GATB – Glutamyl-tRNA(Gln) amidotransferase subunit B, mitochondrial in Gallus gallus

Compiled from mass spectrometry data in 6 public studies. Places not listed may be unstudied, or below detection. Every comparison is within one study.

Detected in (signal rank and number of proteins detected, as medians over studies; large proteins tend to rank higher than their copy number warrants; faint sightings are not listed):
* liver; rank 2500 of 5300 (1 study)
* DT40 cells; rank 2900 of 5100 (2 studies, 2500 to 3300)
* chondrogenic micromass culture; rank 3800 of 5900 (1 study)
* midbrain; rank 3800 of 5800 (1 study)

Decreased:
* chondrogenic micromass cultures from chicken embryonic limb bud chondroprogenitor cells | day 6 vs day 1 of chondrogenic culture | 2.3× (n=3)

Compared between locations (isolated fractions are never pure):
* Gallus gallus embryo cells | migrasomes (trypsin) vs cell body | 1.5× higher (n=2)